# CTTNBP2 (Cortactin-binding protein 2), Homo sapiens [Q8WZ74]

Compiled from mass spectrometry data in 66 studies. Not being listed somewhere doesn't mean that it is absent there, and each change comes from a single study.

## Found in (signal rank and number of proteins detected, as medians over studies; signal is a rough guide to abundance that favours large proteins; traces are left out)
• seminal vesicle  #91 of 1800 (1 study)
• hair shaft  #98 of 440 (1 study)
• Purkinje cells  #900 of 3400 (1 study)
• skin-derived mast cells  #1100 of 4100 (1 study)
• parietal cortex  #1100 of 3700 (1 study)
• prefrontal cortex  #2200 of 8500 (1 study)
• frontal cortex  #2400 of 5300 (2 studies, 730 to 4100)
• cortical organoids  #2700 of 6100 (1 study)
• hippocampus  #2500 of 4100 (1 study)
• brain  #2900 of 5500 (2 studies, 2700 to 3000)
• cerebral cortex  #3100 of 6200 (2 studies, 3000 to 3200)
• medulloblastoma tumor  #3600 of 8300 (1 study)
• medulloblastoma  #3500 of 7700 (2 studies, 3500 to 3600)
• TT cells  #3700 of 8100 (1 study)
• esophagus  #3300 of 6000 (1 study)
• iPSC-derived microglia  #3500 of 6700 (2 studies, 2600 to 4400)
• induced pluripotent stem cells  #3900 of 7600 (4 studies, 3000 to 5500)
• iPSC-derived neural cells  #4100 of 8300 (1 study)
• IGROV1 cells  #3400 of 5200 (1 study)
• perirhinal cortex  #3300 of 4900 (1 study)
• CA1 region of hippocampus  #3600 of 5300 (1 study)
• TEX cells  #4100 of 6800 (1 study)
• iPSC-derived neurons  #4500 of 8100 (3 studies, 3700 to 4800)
• MEG-01 cells  #4300 of 7300 (2 studies, 4200 to 4500)
• 1321N1 cells  #5300 of 11000 (1 study)
• induced neurons  #4500 of 7600 (3 studies, 3500 to 5000)
• melanoma  #4500 of 7300 (1 study)
• KBM-7 cells  #4700 of 7500 (1 study)
• cerebral organoids  #4600 of 6800 (3 studies, 1300 to 4700)
• iPSC-derived dopaminergic neurons  #5200 of 8800 (1 study)
• HEK293 Flp-In cells  #5100 of 8400 (1 study)
• MEL202 R625G-DEG cells  #5000 of 7900 (1 study)
• embryonic stem cells  #5400 of 9000 (1 study)
• embryoid bodies  #5700 of 9500 (1 study)
• articular chondrocytes  #5000 of 7200 (1 study)
• renal proximal tubular epithelial cells  #5100 of 7500 (1 study)
• renal proximal tubular epithelial cells (Homo sapiens with BK polyomavirus)  #5100 of 7500 (1 study)
• hippocampal graft (Homo sapiens with Mus musculus)  #5200 of 7600 (1 study)
• SK-MEL-28 cells  #6300 of 11000 (1 study)
• iPSC-derived macrophages  #5900 of 9100 (1 study)
• HEK293 cells  #6400 of 11000 (1 study)
• HAP1 cells  #5800 of 9000 (2 studies, 5600 to 6000)
• iPSC-derived cardiomyocytes  #6600 of 11000 (1 study)
• foreskin fibroblasts  #6000 of 9000 (1 study)
• HCT116 cells  #6700 of 11000 (1 study)
• LS180 cells  #6800 of 11000 (1 study)
• Huh7 cells  #7300 of 11000 (1 study)

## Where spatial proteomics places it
• cytosol  NCI-H2009 cells
• microtubule cytoskeleton  HEK293 cells
• actin cytoskeleton  HEK293 cells

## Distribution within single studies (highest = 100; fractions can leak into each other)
• CAL-51 cells 100, HCC1419 cells 52, HCC1143 cells 24, SUM149PT cells 18, down to MDA-MB-157 cells 11
• SUM185PE cells 100, MDA-MB-453 cells 22, HCC1599 cells 14, MDA-MB-231 cells 13, down to MDA-MB-468 cells 12
• induced pluripotent stem cells 100, RKO cells 33, HT-29 cells 9
• RPMI-7951 cells 100, SK-MEL-3 cells 90, A375 cells 80, G-361 cells 61, down to SH-4 cells 7

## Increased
• cortical organoids (IDMA medium) vs undifferentiated iPSCs, in 10-week cortical organoids differentiated from human induced pluripotent stem cells vs human induced pluripotent stem cells (UCLiOO017-A-1 line): 3× (n=3)
• cortical organoids (BrainPhys medium) vs undifferentiated iPSCs, in 10-week cortical organoids differentiated from human induced pluripotent stem cells vs human induced pluripotent stem cells (UCLiOO017-A-1 line): 2.1× (n=3)
• Ngn2-induced neurons (18 days) vs hiPSCs, in human hiPSC-derived Ngn2-induced neurons vs human hiPSCs: 2.8× (n=2)
• day 14 of neuronal induction vs undifferentiated iPSCs, in human iPSC-derived cells carrying doxycycline-inducible NGN2, cultured feeder-free: 1.8× (n=3)
• day 60 vs day 5 of maturation, cTnC D65A mutant, in human iPSC-derived cardiomyocytes: 3.7× (n=3)
• day 17 of differentiation vs day 0, in human induced pluripotent stem cells differentiated into keratinocytes in culture: 2.8× (n=5)
• day 10 of neuronal differentiation vs undifferentiated iPSCs, in human KOLF2.1J iPSCs differentiated into neurons in culture: 1.9× (n=5)
• day 14 of neuronal differentiation vs undifferentiated iPSCs, in human KOLF2.1J iPSCs differentiated into neurons in culture: 2.1× (n=5)
• day 21 of neuronal differentiation vs undifferentiated iPSCs, in human KOLF2.1J iPSCs differentiated into neurons in culture: 1.9× (n=5)
• day 28 of neuronal differentiation vs undifferentiated iPSCs, in human KOLF2.1J iPSCs differentiated into neurons in culture: 2× (n=5)
• day 15 of differentiation vs day 0, wild type, in human LUHMES cells differentiated towards neurons in culture: quantified only in WT day 15 (n=3)
• squamous cell carcinoma vs adenocarcinoma, in early-stage non-small cell lung cancer tumours: 1.4× (n=32)
• day 60 vs day 40, in intact dorsal forebrain-enriched telencephalic organoids grown from human H9 embryonic stem cells: 1.5× (n=3)

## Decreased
• omipalisib vs DMSO, in CT5-3hTERT cancer-associated fibroblast spheroids: 1.9× (n=3)
• embryoid bodies vs iPSCs, in embryoid bodies differentiated from human hi12 iPSCs vs human hi12 induced pluripotent stem cells: 1.4× (n=3)
• replicative senescent vs proliferative, in NP-40-insoluble fraction of human IMR90 lung fibroblasts: 1.9× (n=4)
• replicative senescent vs proliferative, both ATP-supplemented, in NP-40-insoluble fraction of human IMR90 lung fibroblasts: 1.8× (n=4)
• replicative senescent vs proliferative, both ATP-supplemented, in NP-40-soluble fraction of human IMR90 lung fibroblasts: 1.5× (n=4)
• replicative senescent vs proliferative, in total lysate of human IMR90 lung fibroblasts: 1.8× (n=4)
• Inflachromene (5 days) vs untreated, in proliferative early-passage human IMR90 lung fibroblasts: 2.2× (n=3)
• replicative senescence vs proliferative cells, in human IMR90 lung fibroblasts: 1.5× (n=4)
• replicative senescence vs proliferative, in human IMR90 lung fibroblasts: 1.6× (n=4)
• replicative senescence vs proliferative, both treated with 8 uM Bortezomib for 4 h, in human IMR90 lung fibroblasts: 1.6× (n=4)
• iPSC-derived endothelial cells (day 21) vs undifferentiated iPSCs, in human iPSC-derived endothelial cells vs human induced pluripotent stem cells: quantified only in iPSC (n=3)
• day 7 of differentiation vs day 0 iPSCs, in human Ff-I01 iPSCs differentiated into hepatocyte-like cells in 2D culture: 3.1× (n=3)
• day 9 of differentiation vs day 0 iPSCs, in human Ff-I01 iPSCs differentiated into hepatocyte-like cells in 2D culture: 3.4× (n=3)
• day 11 of differentiation vs day 0 iPSCs, in human Ff-I01 iPSCs differentiated into hepatocyte-like cells in 2D culture: 3.7× (n=3)
• day 13 of differentiation vs day 0 iPSCs, in human Ff-I01 iPSCs differentiated into hepatocyte-like cells in 2D culture: 4.1× (n=3); this study has 2 more such comparisons
• large cell carcinoma vs adenocarcinoma, in early-stage non-small cell lung cancer tumours: 1.4× (n=22)
• 8 days vs 0 min of differentiation, in human pluripotent stem cells differentiating into cerebral organoids: 1.4× (n=4)
• hypoxia vs normoxia, both at pH 6.4, in human SW1222 colorectal cancer cells: 2.2× (n=3)
• acidic pH 6.4 vs pH 7.4, both in hypoxia, in human SW1222 colorectal cancer cells: 1.8× (n=3)

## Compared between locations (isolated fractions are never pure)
• isolated cerebral vessels vs bulk cortical tissue, in cortical brain tissue of healthy adult humans: 5.9× lower (n=4)
• HT-29 cells vs iPSCs, in Homo sapiens: 11× lower (n=3)
• RKO cells vs iPSCs, in Homo sapiens: 3× lower (n=3)

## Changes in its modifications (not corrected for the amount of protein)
• S1505 phosphorylation (Q8WZ74): 10% serum (10 min) vs untreated, in human BT-474 cells: 8.3× lower (n=4)
• S1505 phosphorylation (Q8WZ74): 10% serum (10 min) vs untreated, in human DLD-1 cells: 6.1× lower (n=4)
• S1505 phosphorylation (Q8WZ74): 10% serum (10 min) vs untreated, in human ML-1 cells: 2.1× lower (n=4)
• S1524 phosphorylation (Q8WZ74): DYRK1A(WT)-SFB overexpression vs parental, in human RPE-1 retinal pigment epithelial cells: 1.8× lower (n=4)
• S1524 phosphorylation (Q8WZ74): kinase-dead DYRK1A(K188R)-SFB vs wild-type DYRK1A-SFB overexpression, in human RPE-1 retinal pigment epithelial cells: 1.7× higher (n=4)
• S1524 phosphorylation (Q8WZ74): 4 days vs 0 min of differentiation, in human pluripotent stem cells differentiating into cerebral organoids: 2.1× lower (n=4)
• S1524 phosphorylation (Q8WZ74): 8 days vs 0 min of differentiation, in human pluripotent stem cells differentiating into cerebral organoids: 3.5× lower (n=4)
• S1542 phosphorylation (Q8WZ74): 4 days vs 0 min of differentiation, in human pluripotent stem cells differentiating into cerebral organoids: 2.2× lower (n=4)
• S1542 phosphorylation (Q8WZ74): 8 days vs 0 min of differentiation, in human pluripotent stem cells differentiating into cerebral organoids: 4× lower (n=4)
• S280 phosphorylation (Q8WZ74): SCF (8 min) vs untreated, in human skin-derived mast cells cultured from skin: 2.5× lower (n=3)
• S280 phosphorylation (Q8WZ74): SCF (8 min) vs untreated, in human skin-derived mast cells cultured from foreskin tissue: 2.5× lower (n=3)
• S475 phosphorylation (Q8WZ74): SCF (30 min) vs untreated, in human skin-derived mast cells cultured from skin: 3.6× lower (n=3)
• S475 phosphorylation (Q8WZ74): SCF (30 min) vs untreated, in human skin-derived mast cells cultured from foreskin tissue: 3.6× lower (n=3)
• S557 phosphorylation (Q8WZ74): 8 days vs 0 min of differentiation, in human pluripotent stem cells differentiating into cerebral organoids: 1.4× lower (n=4)
• Y362 phosphorylation (Q8WZ74): 10% serum (10 min) vs untreated, in human BT-474 cells: 3.6× lower (n=4)